**Chlorocebus sabaeus POMP Proteasome maturation protein [A0A0D9RZE7]**

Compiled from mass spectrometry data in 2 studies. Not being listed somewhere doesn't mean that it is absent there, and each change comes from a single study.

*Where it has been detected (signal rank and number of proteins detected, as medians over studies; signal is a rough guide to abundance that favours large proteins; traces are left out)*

• Vero E6 cells: #2900 of 6100 (1 study)
• Vero E6 cells (Chlorocebus sabaeus with Severe acute respiratory syndrome coronavirus 2): #3100 of 6100 (1 study)
• COS-7 cells: #3800 of 7900 (1 study)